**Rattus norvegicus C1h19orf47 – Uncharacterized protein C19orf47 homolog**

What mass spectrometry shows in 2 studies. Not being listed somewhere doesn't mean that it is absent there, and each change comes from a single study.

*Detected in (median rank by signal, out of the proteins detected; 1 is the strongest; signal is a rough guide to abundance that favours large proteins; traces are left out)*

atrial cardiomyocytes — no. 2900 of 4400 (1 study)

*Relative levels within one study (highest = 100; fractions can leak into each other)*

fractions of INS-1E cells: nucleus 100, membranes 17, whole 13

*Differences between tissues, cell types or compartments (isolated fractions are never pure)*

Rattus norvegicus INS-1E cells; nucleus vs total lysate: 7.6-fold higher (n=3)